# Proteome of low-autophagic-flux pancreatic beta cells from ob/ob mice [1-355 of 4623]

Pancreatic beta cells were isolated from obese, insulin-resistant ob/ob mice carrying a pHluorin-LC3-mCherry reporter and sorted for low autophagic flux. In the reporter, the acid-sensitive pHluorin is quenched once LC3 reaches acidic autolysosomes, while mCherry keeps fluorescing. The ratio of the two signals therefore reports how much autophagic degradation a cell carries out. Beta cells from these mice vary in flux, and this sample covers the low end.

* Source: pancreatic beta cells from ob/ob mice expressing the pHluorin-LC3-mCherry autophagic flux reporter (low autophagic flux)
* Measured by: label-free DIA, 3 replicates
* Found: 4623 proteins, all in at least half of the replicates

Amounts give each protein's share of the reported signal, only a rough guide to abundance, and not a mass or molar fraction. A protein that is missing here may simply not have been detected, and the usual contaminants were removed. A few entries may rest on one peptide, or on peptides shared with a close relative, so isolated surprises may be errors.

gene,protein_name,share (ppm)
Ins2,Insulin-2,48000
H4C1,Histone H4,23000
Hspa5,Endoplasmic reticulum chaperone BiP,22000
Gcg,Pro-glucagon,15000
Pdia6,Protein disulfide-isomerase A6,12000
P4hb,Protein disulfide-isomerase,10000
Mdh1,"Malate dehydrogenase, cytoplasmic",10000
Pdia3,Protein disulfide-isomerase A3,9700
Rab3d/Rab8a/Rab8b/…,Ras-related protein Rab-3D,9300
H1-4,Histone H1.4,8700
Hsp90b1,Endoplasmin,8600
Calr,Calreticulin,8300
ACTB/ACTG1,"Actin, cytoplasmic 1",7700
Hyou1,Hypoxia up-regulated protein 1,6600
Ins1,Insulin-1,6000
Hspa2/Hspa5/Hspa8,Heat shock-related 70 kDa protein 2,5600
Tuba1a,Tubulin alpha-1A chain,5000
Scg2,Secretogranin-2,5000
Atp5f1b,"ATP synthase F(1) complex catalytic subunit beta, mitochondrial",4700
Gapdh,Glyceraldehyde-3-phosphate dehydrogenase,4600
Hsp90aa1,Heat shock protein HSP 90-alpha,4600
Arf4/Arf2,ADP-ribosylation factor 4,4600
Anxa5,Annexin A5,4400
Atp5f1a,"ATP synthase F(1) complex subunit alpha, mitochondrial",4400
Ppia,Peptidyl-prolyl cis-trans isomerase A,4400
HSP90AB1,Heat shock protein HSP 90-beta,4200
Gna13,Guanine nucleotide-binding protein subunit alpha-13,4000
Pebp1,Phosphatidylethanolamine-binding protein 1,4000
Chga,Chromogranin-A,4000
Pkm/Pklr,Pyruvate kinase PKM,3700
Eef1a1,Elongation factor 1-alpha 1,3500
H1-2/H1-3,Histone H1.2,3300
Lman1,Protein ERGIC-53,3300
Rplp2,Large ribosomal subunit protein P2,3300
TUBB/TUBB3/TUBB2A/…,Tubulin beta chain,3300
Prdx6,Peroxiredoxin-6,3200
RPS28,Small ribosomal subunit protein eS28,3100
TUBA4A/TUBA1A,Tubulin alpha-4A chain,3100
Ckb,Creatine kinase B-type,2800
Scgn,Secretagogin,2600
Tubb6,Tubulin beta-6 chain,2600
Hspa8,Heat shock cognate 71 kDa protein,2500
Acly,ATP-citrate synthase,2500
Slc25a4/Slc25a5,ADP/ATP translocase 1,2500
Ddc,Aromatic-L-amino-acid decarboxylase,2400
Cpe,Carboxypeptidase E,2400
Hadh,"Hydroxyacyl-coenzyme A dehydrogenase, mitochondrial",2400
HNRNPA3,Heterogeneous nuclear ribonucleoprotein A3,2300
Mdh2,"Malate dehydrogenase, mitochondrial",2200
VCP,Transitional endoplasmic reticulum ATPase,2200
C3,Complement C3,2200
Hnrnpa2b1,Heterogeneous nuclear ribonucleoproteins A2/B1,2200
Ywhaz/Ywhaq/Ywhah/…,14-3-3 protein zeta/delta,2100
Aco2,"Aconitate hydratase, mitochondrial",2100
TUBB4A/TUBB4B,Tubulin beta-4A chain,2000
Slc25a3,Solute carrier family 25 member 3,2000
RPS25,Small ribosomal subunit protein eS25,2000
Tmed10,Transmembrane emp24 domain-containing protein 10,2000
UFM1,Ubiquitin-fold modifier 1,2000
Ero1a/Ero1b,ERO1-like protein alpha,2000
Prdx1,Peroxiredoxin-1,2000
Rpl14,Large ribosomal subunit protein eL14,1900
Dpysl2/Crmp1,Dihydropyrimidinase-related protein 2,1900
Pdia4,Protein disulfide-isomerase A4,1900
Snd1,Staphylococcal nuclease domain-containing protein 1,1900
Fh,"Fumarate hydratase, mitochondrial",1900
Rps3,Small ribosomal subunit protein uS3,1900
H1-3,Histone H1.3,1800
Erp44,Endoplasmic reticulum resident protein 44,1800
Ero1b,ERO1-like protein beta,1700
RACK1,Small ribosomal subunit protein RACK1,1700
Nucb2,Nucleobindin-2,1700
Sec23a/Sec23b,Protein transport protein Sec23A,1700
RPL26,Large ribosomal subunit protein uL24,1700
Nme1/Nme2,Nucleoside diphosphate kinase A,1700
Rab2b,Ras-related protein Rab-2B,1600
Pfn1,Profilin-1,1600
Pcsk2,Neuroendocrine convertase 2,1600
RPL23A,Large ribosomal subunit protein uL23,1600
Gdi1,Rab GDP dissociation inhibitor alpha,1600
Hint1,Adenosine 5'-monophosphoramidase HINT1,1600
Eef2,Elongation factor 2,1500
Uba6,Ubiquitin-like modifier-activating enzyme 6,1500
Cltc,Clathrin heavy chain 1,1500
RPL11,Large ribosomal subunit protein uL5,1500
YWHAE,14-3-3 protein epsilon,1500
Gnao1,Guanine nucleotide-binding protein G(o) subunit alpha,1500
RPS6,Small ribosomal subunit protein eS6,1500
Mif,Macrophage migration inhibitory factor,1500
Copz2,Coatomer subunit zeta-2,1500
RPS2,Small ribosomal subunit protein uS5,1500
SURF4,Surfeit locus protein 4,1400
Canx,Calnexin,1400
Rab1b,Ras-related protein Rab-1B,1400
Napa,Alpha-soluble NSF attachment protein,1400
Rps16,Small ribosomal subunit protein uS9,1400
Tmed9,Transmembrane emp24 domain-containing protein 9,1400
HNRNPK,Heterogeneous nuclear ribonucleoprotein K,1400
Atp1a1,Sodium/potassium-transporting ATPase subunit alpha-1,1300
Atp5mf,"ATP synthase F(0) complex subunit f, mitochondrial",1300
Pdhx,"Pyruvate dehydrogenase protein X component, mitochondrial",1300
Cox4i1,"Cytochrome c oxidase subunit 4 isoform 1, mitochondrial",1300
RPS14,Small ribosomal subunit protein uS11,1300
Rpl27a,Large ribosomal subunit protein uL15,1300
FKBP2,Peptidyl-prolyl cis-trans isomerase FKBP2,1300
A2m,Alpha-2-macroglobulin-P,1300
Rpl13,Large ribosomal subunit protein eL13,1200
RPSA,Small ribosomal subunit protein uS2,1200
Cyb5r3,NADH-cytochrome b5 reductase 3,1200
Atp2a3,Sarcoplasmic/endoplasmic reticulum calcium ATPase 3,1200
Rplp0,Large ribosomal subunit protein uL10,1200
Cox6c,Cytochrome c oxidase subunit 6C,1200
RAP1B/RAP1A,Ras-related protein Rap-1b,1200
ARF3/ARF1/ARF5,ADP-ribosylation factor 3,1200
Cmpk1,UMP-CMP kinase,1200
Arcn1,Coatomer subunit delta,1100
Krt18,"Keratin, type I cytoskeletal 18",1100
Tagln2,Transgelin-2,1100
Arf2,ADP-ribosylation factor 2,1100
Hspd1,"60 kDa heat shock protein, mitochondrial",1100
PRPS2/PRPS1,Ribose-phosphate pyrophosphokinase 2,1100
Eno1,Alpha-enolase,1100
Copb2,Coatomer subunit beta',1100
Ywhaq,14-3-3 protein theta,1100
Naga,Alpha-N-acetylgalactosaminidase,1100
Slc25a5,ADP/ATP translocase 2,1100
Rpl4,Large ribosomal subunit protein uL4,1100
Eif4a2/Eif4a1,Eukaryotic initiation factor 4A-II,1100
Eef1d,Elongation factor 1-delta,1100
RPS18,Small ribosomal subunit protein uS13,1100
Lrrc59,Leucine-rich repeat-containing protein 59,1100
Hnrnpd,Heterogeneous nuclear ribonucleoprotein D0,1100
Rpl13a,Large ribosomal subunit protein uL13,1100
Hspe1,"10 kDa heat shock protein, mitochondrial",1100
RPS12,Small ribosomal subunit protein eS12,1000
Pcbp1,Poly(rC)-binding protein 1,1000
Copg1,Coatomer subunit gamma-1,1000
RPS15A,Small ribosomal subunit protein uS8,1000
RPL30,Large ribosomal subunit protein eL30,1000
PAFAH1B2,Platelet-activating factor acetylhydrolase IB subunit alpha2,1000
EIF5A,Eukaryotic translation initiation factor 5A-1,1000
Rrbp1,Ribosome-binding protein 1,1000
PABPC1,Polyadenylate-binding protein 1,1000
Rpl6,Large ribosomal subunit protein eL6,1000
Anxa6,Annexin A6,1000
Fkbp11,Peptidyl-prolyl cis-trans isomerase FKBP11,1000
Prdx3,"Thioredoxin-dependent peroxide reductase, mitochondrial",1000
Gnb4/Gnb1/Gnb2,Guanine nucleotide-binding protein subunit beta-4,1000
Manf,Mesencephalic astrocyte-derived neurotrophic factor,1000
RPS9,Small ribosomal subunit protein uS4,1000
Rpl18,Large ribosomal subunit protein eL18,1000
Ddost,Dolichyl-diphosphooligosaccharide--protein glycosyltransferase 48 kDa subunit,1000
RPS19,Small ribosomal subunit protein eS19,990
Tpi1,Triosephosphate isomerase,990
Vat1,Synaptic vesicle membrane protein VAT-1 homolog,990
Rpl7,Large ribosomal subunit protein uL30,980
Qdpr,Dihydropteridine reductase,970
Hnrnpab,Heterogeneous nuclear ribonucleoprotein A/B,960
Cox5b,"Cytochrome c oxidase subunit 5B, mitochondrial",950
RPL15,Large ribosomal subunit protein eL15,950
Copa,Coatomer subunit alpha,940
RPS8,Small ribosomal subunit protein eS8,940
RPS4X,"Small ribosomal subunit protein eS4, X isoform",940
Nans,N-acetylneuraminate-9-phosphate synthase,930
Eef1b,Elongation factor 1-beta,930
SPCS3,Signal peptidase complex subunit 3,920
Preb,Guanine nucleotide-exchange factor SEC12,920
Kars1,Lysine--tRNA ligase,910
Mydgf,Myeloid-derived growth factor,910
HNRNPA1,Heterogeneous nuclear ribonucleoprotein A1,900
Rpn1,Dolichyl-diphosphooligosaccharide--protein glycosyltransferase subunit 1,900
TUBB4B,Tubulin beta-4B chain,900
Fam53c,Protein FAM53C,890
Atp5po,"ATP synthase peripheral stalk subunit OSCP, mitochondrial",880
Idh2,"Isocitrate dehydrogenase [NADP], mitochondrial",880
RPL24,Large ribosomal subunit protein eL24,870
Prdx5,"Peroxiredoxin-5, mitochondrial",860
Hadhb,"Trifunctional enzyme subunit beta, mitochondrial",860
Ganab,Neutral alpha-glucosidase AB,860
H2AZ1/H2AZ2,Histone H2A.Z,860
Cs,"Citrate synthase, mitochondrial",860
Atp2a2,Sarcoplasmic/endoplasmic reticulum calcium ATPase 2,860
Dstn,Destrin,860
Txn,Thioredoxin,850
TMED4,Transmembrane emp24 domain-containing protein 4,850
Sar1b,Small COPII coat GTPase SAR1B,850
Akr1b1,Aldo-keto reductase family 1 member B1,840
RPL22,Large ribosomal subunit protein eL22,840
Wars1,"Tryptophan--tRNA ligase, cytoplasmic",840
Prkcsh,Glucosidase 2 subunit beta,830
RPS10,Small ribosomal subunit protein eS10,830
Syap1,Synapse-associated protein 1,820
YWHAG,14-3-3 protein gamma,810
Mug1,Murinoglobulin-1,810
PSMC1,26S proteasome regulatory subunit 4,800
Ddx5,Probable ATP-dependent RNA helicase DDX5,800
Cfl1,Cofilin-1,800
RAN,GTP-binding nuclear protein Ran,800
Etfb,Electron transfer flavoprotein subunit beta,790
RPL10,Large ribosomal subunit protein uL16,780
Pdhb,"Pyruvate dehydrogenase E1 component subunit beta, mitochondrial",780
RPL17,Large ribosomal subunit protein uL22,780
Hnrnpm,Heterogeneous nuclear ribonucleoprotein M,770
PRKAR1A,cAMP-dependent protein kinase type I-alpha regulatory subunit,770
RPL34,Large ribosomal subunit protein eL34,760
Glud1,"Glutamate dehydrogenase 1, mitochondrial",760
Uba1,Ubiquitin-like modifier-activating enzyme 1,760
Anxa4,Annexin A4,760
Actn4/Actn1,Alpha-actinin-4,760
PGAM1,Phosphoglycerate mutase 1,750
Vil1,Villin-1,750
Rps27a,Ubiquitin-ribosomal protein eS31 fusion protein,750
Mlec,Malectin,750
Pc,"Pyruvate carboxylase, mitochondrial",740
Idh1/Idh2,Isocitrate dehydrogenase [NADP] cytoplasmic,740
Stard10,START domain-containing protein 10,740
Krt8,"Keratin, type II cytoskeletal 8",740
Cope,Coatomer subunit epsilon,740
Krt7,"Keratin, type II cytoskeletal 7",740
Rpl5,Large ribosomal subunit protein uL18,730
Lman2,Vesicular integral-membrane protein VIP36,730
Sec31a,Protein transport protein Sec31A,720
RAB3A,Ras-related protein Rab-3A,720
Lum,Lumican,720
Pcbp2,Poly(rC)-binding protein 2,710
Ndufa4,Cytochrome c oxidase subunit NDUFA4,710
PPP2CB/PPP2CA,Serine/threonine-protein phosphatase 2A catalytic subunit beta isoform,710
Copb1,Coatomer subunit beta,700
Hprt1,Hypoxanthine-guanine phosphoribosyltransferase,700
Vps13c,Intermembrane lipid transfer protein VPS13C,690
Sec22b,Vesicle-trafficking protein SEC22b,690
Pycr2/Pycr1,Pyrroline-5-carboxylate reductase 2,690
Ncl,Nucleolin,680
Fkbp1a,Peptidyl-prolyl cis-trans isomerase FKBP1A,680
Rpl7a,Large ribosomal subunit protein eL8,680
Ube2v1/Ube2v2,Ubiquitin-conjugating enzyme E2 variant 1,680
RPS23,Small ribosomal subunit protein uS12,680
Dnajc3,DnaJ homolog subfamily C member 3,670
Itih3,Inter-alpha-trypsin inhibitor heavy chain H3,670
SEC11A,Signal peptidase complex catalytic subunit SEC11A,670
ARPC4,Actin-related protein 2/3 complex subunit 4,670
Gsr,"Glutathione reductase, mitochondrial",670
Uggt1,UDP-glucose:glycoprotein glucosyltransferase 1,660
TPM3/TPM1,Tropomyosin alpha-3 chain,650
ACTR2,Actin-related protein 2,650
Arl6ip5,PRA1 family protein 3,650
SRSF1,Serine/arginine-rich splicing factor 1,650
Aldh18a1,Delta-1-pyrroline-5-carboxylate synthase,650
Uba5,Ubiquitin-like modifier-activating enzyme 5,640
Serpinc1,Antithrombin-III,640
Fkbp4,Peptidyl-prolyl cis-trans isomerase FKBP4,640
Cplx2,Complexin-2,640
Ndufs3,"NADH dehydrogenase [ubiquinone] iron-sulfur protein 3, mitochondrial",640
Ctsb,Cathepsin B,640
Rab11b/Rab11a,Ras-related protein Rab-11B,630
Rab6a/Rab6b,Ras-related protein Rab-6A,630
Ddx39a,ATP-dependent RNA helicase DDX39A,630
Vdac1,Non-selective voltage-gated ion channel VDAC1,630
Hnrnpul1,Heterogeneous nuclear ribonucleoprotein U-like protein 1,630
Acat1,"Acetyl-CoA acetyltransferase, mitochondrial",620
Pam,Peptidyl-glycine alpha-amidating monooxygenase,620
SLC25A11,Mitochondrial 2-oxoglutarate/malate carrier protein,620
Cycs,"Cytochrome c, somatic",620
GNB3/GNB1/GNB2,Guanine nucleotide-binding protein G(I)/G(S)/G(T) subunit beta-3,620
Nme2,Nucleoside diphosphate kinase B,610
RPL12,Large ribosomal subunit protein uL11,610
RAB35,Ras-related protein Rab-35,610
RAB14,Ras-related protein Rab-14,610
Sytl4,Synaptotagmin-like protein 4,610
RAB7A,Ras-related protein Rab-7a,600
RPS11,Small ribosomal subunit protein uS17,590
PDHA1,"Pyruvate dehydrogenase E1 component subunit alpha, somatic form, mitochondrial",590
Pck2,"Phosphoenolpyruvate carboxykinase [GTP], mitochondrial",590
Atp6v1b2,"V-type proton ATPase subunit B, brain isoform",590
RHOA,Transforming protein RhoA,580
Syp,Synaptophysin,580
Phb1,Prohibitin 1,570
Hadha,"Trifunctional enzyme subunit alpha, mitochondrial",570
Atp6v0d1,V-type proton ATPase subunit d 1,570
Nsf,Vesicle-fusing ATPase,560
Got2,"Aspartate aminotransferase, mitochondrial",560
Gdi2,Rab GDP dissociation inhibitor beta,560
Por,NADPH--cytochrome P450 reductase,560
RPL32,Large ribosomal subunit protein eL32,550
Sec23b,Protein transport protein Sec23B,550
Cmas,N-acylneuraminate cytidylyltransferase,550
Pzp,Pregnancy zone protein,550
Vapb,Vesicle-associated membrane protein-associated protein B,550
Hm13,Signal peptide peptidase,540
Vdac3,Non-selective voltage-gated ion channel VDAC3,540
MYL6,Myosin light polypeptide 6,540
Pgk1,Phosphoglycerate kinase 1,530
Ostc,Oligosaccharyltransferase complex subunit OSTC,530
Pcsk1,Neuroendocrine convertase 1,530
Creld2,Protein disulfide isomerase Creld2,530
Myh9,Myosin-9,530
Eif4h,Eukaryotic translation initiation factor 4H,520
Psma1,Proteasome subunit alpha type-1,520
PSMA5,Proteasome subunit alpha type-5,520
Cct8,T-complex protein 1 subunit theta,520
Ctps2,CTP synthase 2,520
Suclg1,"Succinate--CoA ligase [ADP/GDP-forming] subunit alpha, mitochondrial",520
Eef1g,Elongation factor 1-gamma,520
Etfa,"Electron transfer flavoprotein subunit alpha, mitochondrial",520
COPZ1,Coatomer subunit zeta-1,520
Rab18,Ras-related protein Rab-18,520
Pdxdc1,Pyridoxal-dependent decarboxylase domain-containing protein 1,510
Gaa,Lysosomal alpha-glucosidase,510
Uso1,General vesicular transport factor p115,510
RAB27A,Ras-related protein Rab-27A,510
Hsd17b12,Very-long-chain 3-oxoacyl-CoA reductase,510
RPS13,Small ribosomal subunit protein uS15,510
Mtatp8,ATP synthase F(0) complex subunit 8,510
Hnrnph1,Heterogeneous nuclear ribonucleoprotein H,500
Abhd14b,Putative protein-lysine deacylase ABHD14B,500
Tpd52,Tumor protein D52,500
Rpl18a,Large ribosomal subunit protein eL20,500
Rpl28,Large ribosomal subunit protein eL28,500
Rpl36,Large ribosomal subunit protein eL36,500
RPS7,Small ribosomal subunit protein eS7,500
Ak1,Adenylate kinase isoenzyme 1,490
Ezr/Rdx,Ezrin,490
RPL35,Large ribosomal subunit protein uL29,490
Ppa1,Inorganic pyrophosphatase,480
Cnpy2,Protein canopy homolog 2,480
Atp6v0a1,V-type proton ATPase 116 kDa subunit a 1,480
Atp5mk,"ATP synthase F(0) complex subunit k, mitochondrial",480
Naca,"Nascent polypeptide-associated complex subunit alpha, muscle-specific form",480
Cox6b1,Cytochrome c oxidase subunit 6B1,480
Cand1,Cullin-associated NEDD8-dissociated protein 1,480
Pgls,6-phosphogluconolactonase,480
DDX6,Probable ATP-dependent RNA helicase DDX6,470
Eprs1,Bifunctional glutamate/proline--tRNA ligase,470
Rps5,Small ribosomal subunit protein uS7,470
Ap3b2,AP-3 complex subunit beta-2,470
Macroh2a1,Core histone macro-H2A.1,470
Gmppb,Mannose-1-phosphate guanylyltransferase catalytic subunit beta,470
Rpl10a,Large ribosomal subunit protein uL1,470
Tmem65,Transmembrane protein 65,470
Cryzl1,Quinone oxidoreductase-like protein 1,470
Serpinf1,Pigment epithelium-derived factor,460
Cct3,T-complex protein 1 subunit gamma,460
Nipsnap2,Protein NipSnap homolog 2,460
Wdr1,WD repeat-containing protein 1,460
Hspa4,Heat shock 70 kDa protein 4,450
H2AC11/H2AC7/H2AC20/…,Histone H2A type 1,450
AUH,"Methylglutaconyl-CoA hydratase, mitochondrial",450
Postn,Periostin,450
Selenom,Selenoprotein M,450
Cct2,T-complex protein 1 subunit beta,440
Dpp7,Dipeptidyl peptidase 2,440
Arl3,ADP-ribosylation factor-like protein 3,440
Immt,MICOS complex subunit Mic60,440
Aldoa,Fructose-bisphosphate aldolase A,440
Vdac2,Non-selective voltage-gated ion channel VDAC2,440

Insulin-2 and insulin-1 rank near the top, together with granule proteins such as chromogranin-A, secretogranin-2 and carboxypeptidase E. A large set of ER folding chaperones is also prominent, including BiP, endoplasmin, calreticulin, HYOU1 and several protein disulfide-isomerases, as expected for cells dedicated to proinsulin synthesis. Pro-glucagon is also abundant, so the sorted population likely includes some alpha cells.